== Gpx6, Glutathione peroxidase 6 in Mus musculus ==

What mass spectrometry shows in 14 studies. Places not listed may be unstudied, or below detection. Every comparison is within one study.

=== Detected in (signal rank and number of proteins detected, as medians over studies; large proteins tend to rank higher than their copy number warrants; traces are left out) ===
saliva | #140 of 2700 (1 study)
urine | #89 of 500 (4 studies, 76 to 620)
cerebrospinal fluid | #540 of 1100 (1 study)
full-grown oocytes | #2100 of 3800 (2 studies, 2000 to 2200)
MII oocytes | #3200 of 5200 (2 studies, 3000 to 3500)
mini-oocytes | #4100 of 6000 (1 study)
kidney | #4800 of 7000 (2 studies, 4500 to 5100)

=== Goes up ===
4 weeks vs 1 week of age — kidney of C57BL/6J mice — 3.5x (n=10)

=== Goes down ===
untreated culture for 12 h vs 0 h — cultured early preimplantation embryos of mice — 3.6x (n=2)
late 1-cell embryo vs MII oocyte — mouse oocytes and preimplantation embryos — 2.2x (n=3)
4F mini-oocytes (day 21) vs in vivo fully grown oocytes — oocyte-like cells (mini-oocytes) induced in culture from mouse embryonic stem cells vs fully grown oocytes collected from ovaries of mice — 5.3x (n=3)
8F mini-oocytes (day 21) vs in vivo fully grown oocytes — oocyte-like cells (mini-oocytes) induced in culture from mouse embryonic stem cells vs fully grown oocytes collected from ovaries of mice — 6.3x (n=3)

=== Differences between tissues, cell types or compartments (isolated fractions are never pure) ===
lung vs liver — Mus musculus membranes — 4.5x lower (n=3)